## TSPAN15 – Tetraspanin 15 in Sus scrofa [A0A287BG45]

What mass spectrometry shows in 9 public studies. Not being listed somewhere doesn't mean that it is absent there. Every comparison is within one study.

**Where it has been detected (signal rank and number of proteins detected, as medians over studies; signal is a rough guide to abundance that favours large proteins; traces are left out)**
stomach fundus: rank 600 of 2400 (1 study)
endometrium: rank 2200 of 5100 (1 study)
stomach pylorus: rank 2000 of 3000 (1 study)
ileum: rank 2100 of 3300 (1 study)
proximal colon: rank 2200 of 3500 (1 study)
lung: rank 3100 of 6100 (1 study)
pituitary gland: rank 3300 of 6400 (1 study)
anterior pituitary cells: rank 3600 of 6400 (1 study)
pancreatic ductal organoids: rank 4500 of 8300 (1 study)
caudate nucleus: rank 3500 of 5100 (1 study)

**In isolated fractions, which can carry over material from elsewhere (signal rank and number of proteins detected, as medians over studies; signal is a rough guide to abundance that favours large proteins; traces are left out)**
gastric parietal cells, stimulation-associated vesicles: rank 430 of 2400 (1 study)
gastric parietal cells, tubulovesicles: rank 480 of 2400 (1 study)

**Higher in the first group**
240 days vs 60 days of age [backfat of Ningxiang barrow pigs]: 1.5x (n=3)